**Syncoilin, intermediate filament protein (SYNC), Bos taurus**

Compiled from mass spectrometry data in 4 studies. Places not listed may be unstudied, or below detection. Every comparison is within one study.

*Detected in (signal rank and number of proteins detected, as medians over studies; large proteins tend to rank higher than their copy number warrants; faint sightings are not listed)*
- testis — no. 2600 of 4400 (1 study)
- granulosa cells — no. 2700 of 4100 (1 study)
- myoblasts — no. 3300 of 4800 (1 study)

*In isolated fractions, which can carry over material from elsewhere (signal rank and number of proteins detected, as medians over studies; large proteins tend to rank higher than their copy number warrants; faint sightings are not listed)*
- oviduct, decellularized extracellular matrix — no. 240 of 2500 (1 study)

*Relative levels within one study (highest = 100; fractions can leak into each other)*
- oviduct decellularized extracellular matrix 100

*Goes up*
- conventional differentiation medium vs undifferentiated myoblasts in myoblast medium [primary bovine myoblast lines derived from skeletal muscle and expanded in culture]: 1.6x (n=2)